**UL84, Protein UL84 in Human cytomegalovirus**

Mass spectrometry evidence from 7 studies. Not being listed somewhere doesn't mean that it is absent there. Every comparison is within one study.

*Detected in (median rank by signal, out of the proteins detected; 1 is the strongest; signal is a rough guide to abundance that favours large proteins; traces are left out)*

• HFFF2 cells (Homo sapiens with Human betaherpesvirus 5); no. 290 of 6800 (1 study)
• fibroblasts (Homo sapiens with human cytomegalovirus); no. 570 of 6600 (1 study)
• HFFF-TERT fibroblasts (Homo sapiens with Human betaherpesvirus 5); no. 1100 of 7000 (2 studies, 410 to 1800)
• HFFF-TERT fibroblasts (Homo sapiens with human cytomegalovirus); no. 2500 of 5800 (1 study)

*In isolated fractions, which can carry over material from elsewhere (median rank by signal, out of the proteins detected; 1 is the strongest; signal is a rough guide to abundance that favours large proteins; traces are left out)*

• virions (Human betaherpesvirus 5 with Homo sapiens); no. 160 of 1800 (1 study)
• HF-TERT fibroblasts, cell surface (Homo sapiens with human cytomegalovirus); no. 210 of 1700 (1 study)